**PACSIN3, Protein kinase C and casein kinase substrate in neurons 3, Bos taurus [E1BK71]**

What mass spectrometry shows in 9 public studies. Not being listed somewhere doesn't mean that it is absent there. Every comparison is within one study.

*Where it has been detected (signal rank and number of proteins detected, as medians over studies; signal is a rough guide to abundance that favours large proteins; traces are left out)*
- skeletal muscle  rank 300 of 940 (1 study)
- kidney  rank 750 of 5200 (1 study)
- longissimus thoracis muscle  rank 420 of 600 (1 study)
- myoblasts  rank 1300 of 4800 (1 study)
- testis  rank 1700 of 4400 (1 study)
- submandibular gland  rank 1500 of 3100 (1 study)
- arcuate nucleus  rank 1900 of 4300 (1 study)

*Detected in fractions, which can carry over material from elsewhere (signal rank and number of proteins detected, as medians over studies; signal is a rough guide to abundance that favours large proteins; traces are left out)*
- lens cortex, insoluble fraction  rank 120 of 1200 (1 study)
- heart, mitochondria  rank 350 of 3500 (1 study)

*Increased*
- conventional differentiation medium vs undifferentiated myoblasts in myoblast medium — primary bovine myoblast lines derived from skeletal muscle and expanded in culture — 2.6x (n=2)

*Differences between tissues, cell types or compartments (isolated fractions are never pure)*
- outer cortex region 1 vs outer cortex region 2 — insoluble fraction of lens cortex fiber cells from bovine lenses — 4.8x lower (n=4)